# Aedes aegypti 5567789 – Uncharacterized protein

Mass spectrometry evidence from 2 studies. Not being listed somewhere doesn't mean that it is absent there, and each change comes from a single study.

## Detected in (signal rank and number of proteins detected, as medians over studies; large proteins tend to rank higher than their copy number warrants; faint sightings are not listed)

• Aag-2 cells (Aedes aegypti with Chikungunya virus)	#200 of 1300 (1 study)
• Aag-2 cells	#240 of 1400 (1 study)
• testis (Aedes aegypti with Wolbachia pipientis)	#1200 of 2400 (1 study)